# Ovis aries JEQ12_013049 – Annexin

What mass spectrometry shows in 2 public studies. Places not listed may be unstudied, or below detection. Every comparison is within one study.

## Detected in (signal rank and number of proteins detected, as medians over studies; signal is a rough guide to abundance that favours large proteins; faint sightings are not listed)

* sperm: no. 180 of 580 (1 study)

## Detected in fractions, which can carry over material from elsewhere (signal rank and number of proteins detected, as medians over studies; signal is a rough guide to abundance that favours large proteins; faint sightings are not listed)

* amniotic epithelial cells, microvesicle-depleted culture medium: no. 33 of 2100 (1 study)
* amniotic epithelial cells, culture medium: no. 56 of 2400 (1 study)